**Nardilysin convertase (NRDC), Chlorocebus sabaeus [A0A0D9S7A8]**

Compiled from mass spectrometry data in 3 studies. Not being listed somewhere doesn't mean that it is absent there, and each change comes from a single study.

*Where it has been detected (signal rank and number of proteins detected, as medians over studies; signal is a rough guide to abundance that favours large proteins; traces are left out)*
  COS-7 cells	no. 2000 of 7900 (1 study)
  Vero E6 cells (Chlorocebus sabaeus with Severe acute respiratory syndrome coronavirus 2)	no. 1600 of 4300 (2 studies, 980 to 2200)
  Vero E6 cells	no. 2200 of 6100 (1 study)